# Akkermansia muciniphila Amuc_2103 (Methionine--tRNA ligase)

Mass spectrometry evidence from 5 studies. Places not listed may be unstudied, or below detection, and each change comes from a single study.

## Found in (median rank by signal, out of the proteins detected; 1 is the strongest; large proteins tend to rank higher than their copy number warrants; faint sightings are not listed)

cultured cells	#210 of 710 (3 studies, 160 to 220)
feces (Mus musculus with Bacteroides caecimuris with Akkermansia muciniphila)	#2100 of 3900 (1 study)

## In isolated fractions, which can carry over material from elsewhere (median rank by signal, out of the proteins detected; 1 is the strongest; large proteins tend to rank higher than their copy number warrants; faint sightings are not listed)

cultured cells, EV-free supernatant	#170 of 1000 (1 study)

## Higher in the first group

feces of gnotobiotic mice colonized with Bacteroides caecimuris; added Akkermansia muciniphila vs Bacteroides caecimuris alone, in control mice: quantified only in wild type, +Akkermansia (n=6)
feces of gnotobiotic mice colonized with Bacteroides caecimuris; added Akkermansia muciniphila vs Bacteroides caecimuris alone, in Hsp60-deleted mice: quantified only in Hsp60 deletion, +Akkermansia (n=6)

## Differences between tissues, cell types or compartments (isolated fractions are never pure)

secreted fractions of Akkermansia muciniphila culture medium; extracellular vesicles vs EV-free supernatant: 5.5x lower (n=3)